Title: Homo sapiens SCLY, Selenocysteine lyase [Q96I15] (entries 1 to 255 of 510)

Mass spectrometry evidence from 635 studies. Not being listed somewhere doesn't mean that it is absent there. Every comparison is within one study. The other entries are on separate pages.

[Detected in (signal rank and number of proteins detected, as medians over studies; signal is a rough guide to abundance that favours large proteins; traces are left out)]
  endothelial colony forming cells — rank 450 of 8300 (1 study)
  kidney tubulointerstitium — rank 690 of 6800 (1 study)
  exocrine pancreas — rank 780 of 5800 (2 studies, 740 to 810)
  primary hepatocytes — rank 920 of 4900 (3 studies, 870 to 940)
  143B cells — rank 940 of 4500 (1 study)
  hepatocytes — rank 860 of 3500 (7 studies, 560 to 1300)
  pancreas — rank 900 of 3600 (6 studies, 630 to 1100)
  VL-17A cells — rank 1200 of 6100 (1 study)
  MD55A3 cells — rank 1400 of 7700 (1 study)
  liver — rank 1200 of 4700 (20 studies, middle half 940 to 1300)
  RC-K8 cells — rank 1500 of 7800 (1 study)
  choroid plexus organoids — rank 1400 of 6300 (1 study)
  hepatocyte spheroids — rank 970 of 3200 (3 studies, 800 to 2200)
  cerebellar cortex — rank 670 of 1500 (1 study)
  LS180 cells — rank 1800 of 11000 (1 study)
  melanoma — rank 1500 of 7400 (2 studies, 890 to 2200)
  naive T cells — rank 1400 of 5400 (1 study)
  kidney tubules — rank 1300 of 5000 (1 study)
  COR-L24 cells — rank 1800 of 8500 (1 study)
  stem cell-derived islets — rank 1300 of 4700 (1 study)
  memory T cells — rank 1500 of 5500 (1 study)
  kidney — rank 1100 of 3200 (7 studies, 950 to 3300)
  pancreatic islets — rank 1400 of 4700 (3 studies, 1100 to 1500)
  Hs 578T cells — rank 1500 of 5500 (1 study)
  conventional CD4+ T cells — rank 1100 of 3000 (1 study)
  CD4+CCR6+ T cells — rank 1500 of 5000 (1 study)
  kidney cortex — rank 1500 of 4600 (2 studies, 1300 to 1600)
  regulatory T cells — rank 1200 of 3100 (1 study)
  SK-MEL-28 cells — rank 2300 of 11000 (1 study)
  T2 cells — rank 1500 of 4700 (1 study)
  CD34+ hematopoietic stem/progenitor cells — rank 1900 of 7000 (1 study)
  NB1 cells — rank 2200 of 8300 (2 studies, 1800 to 2600)
  cerebral cortex — rank 1900 of 6100 (2 studies, 1000 to 2800)
  colorectal cancer organoids — rank 2000 of 6200 (3 studies, 1700 to 3500)
  cancer-associated fibroblasts — rank 2100 of 6700 (2 studies, 1400 to 2700)
  mammary xenograft tumor (Homo sapiens with Mus musculus) — rank 2300 of 8100 (1 study)
  Purkinje cells — rank 1500 of 3400 (1 study)
  RPMI-8226 cells — rank 2000 of 6200 (2 studies, 1900 to 2200)
  KM12C cells — rank 2100 of 6800 (1 study)
  Hep3B2.1-7 cells — rank 2100 of 6600 (1 study)
  skin-derived mast cells — rank 1700 of 4100 (1 study)
  CD3+ T cells — rank 1500 of 3100 (1 study)
  peripheral blood leukocytes — rank 1700 of 4100 (1 study)
  A2780 cells — rank 2300 of 7300 (3 studies, 1000 to 3900)
  pluripotent stem cell-derived neurons — rank 1700 of 4100 (1 study)
  KM12SM cells — rank 2200 of 6700 (1 study)
  colon organoids — rank 2300 of 7500 (1 study)
  prostate cancer organoids — rank 2300 of 7100 (1 study)
  HEL cells — rank 2000 of 5500 (1 study)
  cardiac organoids — rank 2000 of 5200 (2 studies, 1900 to 2100)
  liver endothelial cells — rank 2600 of 8400 (1 study)
  aortic endothelial cells — rank 2600 of 8600 (1 study)
  kidney endothelial cells — rank 2600 of 8500 (1 study)
  pancreatic cancer cell lines — rank 1700 of 3500 (1 study)
  induced regulatory T cells — rank 1700 of 3500 (1 study)
  SK-N-BE(2)-C cells — rank 2000 of 4700 (1 study)
  cardiac endothelial cells — rank 2600 of 8400 (1 study)
  cerebellum — rank 1700 of 3500 (2 studies, 1600 to 1800)
  pancreatic tumor — rank 2600 of 8200 (2 studies, 2000 to 3300)
  AML blasts — rank 2200 of 5800 (2 studies, 1500 to 2900)
  white matter — rank 1700 of 3600 (3 studies, 1700 to 3300)
  peripheral blood mononuclear cells — rank 2300 of 6100 (4 studies, 1300 to 2500)
  GSC456 glioblastoma stem cells — rank 2400 of 7000 (1 study)
  UPMD2 cells — rank 1600 of 3200 (1 study)
  blood outgrowth endothelial cells — rank 2700 of 8300 (1 study)
  SK-N-BE(2) cells — rank 2400 of 6600 (2 studies, 2300 to 2400)
  lung adenocarcinoma cells — rank 2500 of 7100 (2 studies, 1700 to 3200)
  hESC-derived organoids — rank 2500 of 7200 (1 study)
  KM12L4a cells — rank 2200 of 5600 (1 study)
  NLF cells — rank 1800 of 3600 (1 study)
  lung endothelial cells — rank 2700 of 8500 (1 study)
  MEG-01 cells — rank 2500 of 7300 (2 studies, 2400 to 2700)
  LM2 cells — rank 2600 of 7400 (1 study)
  umbilical cord blood — rank 1400 of 2200 (1 study)
  Ishikawa cells — rank 2500 of 6800 (1 study)
  THP-1 cells — rank 2300 of 5900 (13 studies, middle half 2200 to 2800)
  iPSC-derived retinal pigment epithelium — rank 2600 of 7600 (1 study)
  exocrine pancreas parenchyma — rank 1500 of 2500 (1 study)
  DLD-1 cells — rank 2700 of 7800 (4 studies, 2300 to 4000)
  cervical squamous cell carcinoma cells — rank 2400 of 6300 (1 study)
  brain endothelial cells — rank 2800 of 8500 (1 study)
  HepAD38 cells — rank 2000 of 4400 (1 study)
  chronic lymphocytic leukemia cells — rank 1900 of 3800 (3 studies, 1400 to 2200)
  PSN1 cells — rank 2900 of 8900 (1 study)
  SW620 cells — rank 2500 of 6800 (3 studies, 2300 to 3800)
  MEL202 R625G-DEG cells — rank 2700 of 7900 (1 study)
  SNU-423 cells — rank 2500 of 6600 (1 study)
  SW1463 cells — rank 2900 of 8600 (1 study)
  leukemic stem/progenitor cells — rank 2700 of 7800 (1 study)
  mobilized peripheral blood CD34+ cells — rank 2800 of 8300 (1 study)
  skin tumor — rank 2500 of 6500 (1 study)
  Huh7 cells (Homo sapiens with MERS coronavirus) — rank 2600 of 6900 (1 study)
  patient-derived glioblastoma cells — rank 2000 of 4100 (1 study)
  kidney organoids — rank 2000 of 3800 (2 studies, 1800 to 2100)
  HepaRG cells — rank 1600 of 2400 (1 study)
  CD8+ T cells — rank 1700 of 2800 (2 studies)
  OCI-AML2 cells — rank 2300 of 5200 (2 studies, 1500 to 3100)
  Huh7 cells (Homo sapiens with SARS coronavirus) — rank 2600 of 6500 (1 study)
  breast tumor — rank 2300 of 4900 (3 studies, 1800 to 3100)
  MO3.13 cells — rank 1800 of 3200 (1 study)
  pancreatic β-like cell spheroids — rank 1600 of 2400 (1 study)
  lung — rank 3200 of 9800 (2 studies)
  metastatic pancreatic ductal adenocarcinoma tumor — rank 2700 of 7000 (1 study)
  retinal pigment epithelium — rank 2800 of 7100 (1 study)
  AMO-1 cells — rank 2100 of 3900 (2 studies, 1700 to 2400)
  rectal cancer — rank 2100 of 4000 (1 study)
  H4 cells — rank 2400 of 5100 (1 study)
  neural progenitor cells — rank 2800 of 7300 (3 studies, 1300 to 3800)
  liver spheroids — rank 2600 of 5900 (1 study)
  LNCaP cells — rank 2600 of 6300 (5 studies, 2500 to 3100)
  pheochromocytoma cells — rank 2000 of 3600 (1 study)
  prostate — rank 2300 of 4700 (2 studies, 1700 to 2900)
  pancreatic neuroendocrine neoplasm — rank 2800 of 7000 (1 study)
  iPSC-derived neuronal cells — rank 2900 of 7600 (1 study)
  lentoid bodies — rank 3200 of 8700 (1 study)
  AML cells — rank 2600 of 5800 (4 studies, 1300 to 3600)
  MV4-11 cells — rank 2700 of 6300 (6 studies, 2300 to 3300)
  SK-N-BE(2) cells (Homo sapiens with Human alphaherpesvirus 3) — rank 2600 of 5600 (1 study)
  TEX cells — rank 2800 of 6800 (1 study)
  stem cell-derived cerebral organoids — rank 2600 of 5600 (1 study)
  RKO cells — rank 2600 of 5900 (5 studies, 1200 to 3500)
  HMy2.C1R cells — rank 3000 of 7700 (1 study)
  prefrontal cortex — rank 2500 of 5100 (2 studies, 980 to 3900)
  U1 cells (Homo sapiens with Human immunodeficiency virus 1) — rank 2800 of 6400 (1 study)
  LS174T cells — rank 2700 of 6000 (1 study)
  A549 cells — rank 2900 of 7200 (19 studies, middle half 2600 to 3400)
  SU.86.86 cells — rank 3100 of 7900 (1 study)
  jejunal mucosa — rank 2800 of 6400 (1 study)
  patient-derived tumoroids — rank 2800 of 6600 (1 study)
  MOLT-4 cells — rank 2600 of 5600 (2 studies, 2200 to 3000)
  differentiated neural progenitor cells — rank 2700 of 5900 (1 study)
  jejunal enterocytes — rank 2700 of 6200 (1 study)
  CD8+ T cell clones — rank 1900 of 2800 (1 study)
  KYSE-270 cells — rank 3200 of 8300 (1 study)
  HepG2 cells — rank 2800 of 6400 (16 studies, middle half 2600 to 3600)
  HL-60 cells — rank 2600 of 5400 (3 studies, 1400 to 2700)
  keratinocytes — rank 2500 of 4900 (1 study)
  HEK293T cells — rank 2700 of 5700 (31 studies, middle half 2200 to 3200)
  SW480 and SW620 cells — rank 2100 of 3700 (1 study)
  nasal epithelium ALI culture (Homo sapiens with Severe acute respiratory syndrome coronavirus 2) — rank 2300 of 4300 (1 study)
  HT-29 cells — rank 3400 of 9100 (3 studies, 1700 to 3700)
  SW480 cells — rank 3200 of 8200 (4 studies, 2800 to 4800)
  articular chondrocytes — rank 3000 of 7200 (1 study)
  pancreatic cancer cells — rank 3000 of 7000 (2 studies, 2900 to 3100)
  JeKo-1 cells — rank 2700 of 5500 (1 study)
  A549-ACE2 cells (Homo sapiens with Severe acute respiratory syndrome coronavirus 2) — rank 2700 of 5700 (3 studies, 2600 to 3300)
  nasal epithelium ALI culture — rank 2300 of 4300 (1 study)
  NT2-D1 cells — rank 2500 of 4800 (1 study)
  liver metastasis — rank 3000 of 7000 (1 study)
  1321N1 cells — rank 3700 of 11000 (1 study)
  spleen — rank 2100 of 3200 (1 study)
  OPM-2 cells — rank 3300 of 8100 (1 study)
  SKM-1 cells — rank 2800 of 6000 (1 study)
  neutrophils — rank 2600 of 5000 (1 study)
  HEK293 cells — rank 3100 of 7100 (26 studies, middle half 2700 to 3500)
  prostate tumor orthograft (Homo sapiens with Mus musculus) — rank 2000 of 3000 (1 study)
  D283 Med cells — rank 3600 of 9600 (1 study)
  THP-1 macrophages (Homo sapiens with Vaccinia virus) — rank 3100 of 7200 (1 study)
  colon goblet cells — rank 3000 of 6800 (1 study)
  thyroid gland — rank 2300 of 4000 (1 study)
  Burkitt lymphoma tumor — rank 2500 of 4900 (1 study)
  H1299 cells — rank 3200 of 7500 (2 studies, 2400 to 3900)
  MDA-MB-231 cells — rank 2900 of 6300 (14 studies, middle half 2600 to 3400)
  HCT116 cells — rank 3000 of 6700 (15 studies, middle half 2400 to 4200)
  brain — rank 2700 of 5500 (2 studies, 2400 to 3100)
  OCI-AML3 cells — rank 2600 of 5100 (2 studies, 2200 to 3000)
  MUTZ-3 cells — rank 2400 of 4200 (1 study)
  thymus — rank 2000 of 3100 (1 study)
  induced pluripotent stem cells — rank 3300 of 7800 (12 studies, middle half 2900 to 3600)
  hematopoietic stem cells — rank 2200 of 3500 (1 study)
  frontal cortex — rank 2800 of 5500 (2 studies, 2500 to 3000)
  A549-ACE2 cells (Homo sapiens with Severe acute respiratory syndrome-related coronavirus) — rank 2800 of 5700 (1 study)
  T-REx-293 cells — rank 3500 of 8900 (1 study)
  Ramos cells — rank 3000 of 6600 (3 studies, 2900 to 3000)
  UPMM2 cells — rank 2000 of 3000 (1 study)
  induced neurons — rank 3300 of 7600 (3 studies, 2600 to 4100)
  H460 cells — rank 2600 of 4800 (2 studies, 2000 to 3200)
  LUHMES cells — rank 2600 of 4700 (2 studies, 2400 to 2800)
  dermal microvascular endothelial cells — rank 3100 of 6700 (2 studies, 2300 to 3900)
  HCCLM3 cells — rank 2900 of 5800 (1 study)
  diffuse intrinsic pontine glioma cells — rank 2300 of 3800 (1 study)
  left atrium — rank 2700 of 5300 (1 study)
  QBI-293 cells — rank 3200 of 7000 (1 study)
  glioblastoma cells — rank 3100 of 6800 (4 studies, 2000 to 4600)
  SIG-M5 cells — rank 2900 of 5800 (1 study)
  HEL92.1.7 cells — rank 2900 of 5800 (1 study)
  iPSC-derived endothelial cells — rank 3100 of 6700 (1 study)
  MDA-MB-468 cells — rank 3600 of 8800 (2 studies, 3400 to 3800)
  activated CD4+ T cells — rank 2200 of 3400 (1 study)
  lung tumor — rank 2900 of 5800 (2 studies, 2800 to 3100)
  pancreatic stroma — rank 2800 of 5300 (1 study)
  A549-ACE2 cells — rank 2900 of 5700 (3 studies, 2700 to 3400)
  NB4 cells — rank 2700 of 4900 (2 studies, 1800 to 3600)
  Calu-3 cells (Homo sapiens with Severe acute respiratory syndrome coronavirus 2) — rank 3300 of 7500 (2 studies, 3300 to 3400)
  NALM-6 cells — rank 3500 of 8100 (1 study)
  SH-SY5Y cells — rank 3400 of 7500 (11 studies, middle half 3100 to 3700)
  iPSC-derived podocytes — rank 2300 of 3400 (1 study)
  PeTa cells — rank 2400 of 3700 (1 study)
  Mono-Mac-6 cells — rank 3000 of 6000 (1 study)
  OECM-1 cells — rank 3200 of 6700 (1 study)
  Ewing sarcoma cells — rank 3400 of 7300 (1 study)
  AsPC-1 cells — rank 3200 of 6700 (1 study)
  Ewing sarcoma xenograft tumors (Homo sapiens with Mus musculus) — rank 2900 of 5600 (1 study)
  bone marrow plasma cells — rank 2500 of 3900 (1 study)
  left ventricle — rank 3100 of 6100 (2 studies, 2400 to 3800)
  prostate cancer cells — rank 3900 of 9600 (1 study)
  U937 cells — rank 2900 of 5400 (6 studies, 2100 to 3800)
  T47D cells — rank 2700 of 4800 (1 study)
  jejunal enteroids — rank 3300 of 6700 (1 study)
  LP-1 cells — rank 3600 of 8100 (1 study)
  microglia — rank 3400 of 7200 (1 study)
  HUVEC — rank 3500 of 7500 (4 studies, 2800 to 4100)
  BE(2)-C cells — rank 2900 of 5400 (2 studies, 2000 to 3900)
  Huh7 cells — rank 3500 of 7900 (6 studies, 1700 to 5100)
  mammary epithelial and breast cancer cell lines — rank 2600 of 4300 (1 study)
  right atrium — rank 2900 of 5200 (2 studies, 2600 to 3200)
  embryonic stem cells — rank 3400 of 7200 (5 studies, 3200 to 4700)
  PLB-985 cells — rank 3100 of 5900 (1 study)
  CD34+ bone marrow cells — rank 2600 of 4100 (1 study)
  pancreatic duct-like organoids — rank 2900 of 5200 (2 studies, 2700 to 3100)
  substantia nigra — rank 2900 of 5200 (1 study)
  bladder cancer cell lines — rank 2800 of 4900 (1 study)
  Jurkat cells — rank 3500 of 7500 (7 studies, 2900 to 3800)
  ARPE-19 cells — rank 3700 of 8300 (1 study)
  H9 embryonic stem cells — rank 2800 of 4600 (1 study)
  KG-1 cells — rank 3200 of 6000 (1 study)
  HAP1 cells — rank 3500 of 7100 (9 studies, middle half 3200 to 4100)
  MCF10A cells — rank 3700 of 8300 (2 studies, 3700 to 3800)
  HaCaT cells — rank 3900 of 9000 (2 studies, 3900 to 4000)
  peripheral blood leukemia cells — rank 3100 of 5600 (3 studies, 2600 to 3100)
  K562 cells — rank 3500 of 7200 (14 studies, middle half 2100 to 4200)
  THP-1 macrophages — rank 3000 of 5200 (6 studies, 1800 to 3600)
  Merkel cell carcinoma xenograft tumor (Homo sapiens with Mus musculus) — rank 4300 of 11000 (1 study)
  cortical organoids — rank 2900 of 4800 (1 study)
  medulloblastoma — rank 3600 of 7700 (2 studies, 3100 to 4100)
  CCRF-CEM cells — rank 2500 of 3600 (1 study)
  JJN-3 cells — rank 3800 of 8400 (1 study)
  OE33 cells — rank 2800 of 4600 (2 studies, 2000 to 3600)
  NCI-H929 cells — rank 3800 of 8500 (1 study)
  organotypic epidermis — rank 3400 of 6700 (1 study)
  head and neck squamous cell carcinoma tumor — rank 4000 of 9200 (1 study)
  giant cell tumor of bone cells — rank 3500 of 7000 (1 study)
  KG-1a cells — rank 3200 of 6000 (1 study)
  entorhinal cortex — rank 2900 of 4800 (1 study)
  colon — rank 2900 of 4800 (3 studies, 1400 to 4400)
  PL-21 cells — rank 3200 of 5700 (1 study)
  monocyte-derived macrophages — rank 3200 of 5800 (4 studies, 2300 to 3700)
  endometrium — rank 2700 of 4000 (1 study)
  HT-1080 cells — rank 3900 of 8500 (2 studies, 3400 to 4300)
  osteosarcoma cells — rank 3600 of 7100 (1 study)
  SaOS-2 cells — rank 3100 of 5400 (2 studies, 2000 to 4300)
  ovarian tumor — rank 3600 of 7300 (3 studies, 3300 to 4200)
  cancer cell lines — rank 3500 of 6900 (2 studies, 2300 to 4800)
  OCI-AML5 cells — rank 3300 of 5900 (1 study)
  MM6 cells — rank 3300 of 5900 (1 study)